attL Putative alcohol dehydrogenase, iron-containing, Pseudomonas aeruginosa [A0A0H2ZHR8]

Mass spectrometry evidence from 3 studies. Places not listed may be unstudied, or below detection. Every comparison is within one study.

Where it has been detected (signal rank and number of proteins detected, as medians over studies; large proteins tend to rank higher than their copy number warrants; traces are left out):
pellicle biofilm; #870 of 1800 (1 study)
cultured cells; #1600 of 3500 (2 studies, 1500 to 1600)

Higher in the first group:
Pseudomonas aeruginosa UCBPP-PA14 cells in MOPS minimal medium | transition to carbon starvation (immediately after switch) vs 48 h nitrogen starvation | 1.7-fold (n=4)
Pseudomonas aeruginosa UCBPP-PA14 cells in MOPS minimal medium | 24 h carbon starvation (after nitrogen starvation) vs 48 h nitrogen starvation | 1.8-fold (n=4)

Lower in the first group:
Pseudomonas aeruginosa UCBPP-PA14 cells in MOPS minimal medium | nutrient-replete growth vs 48 h nitrogen starvation | 3.1-fold (n=4)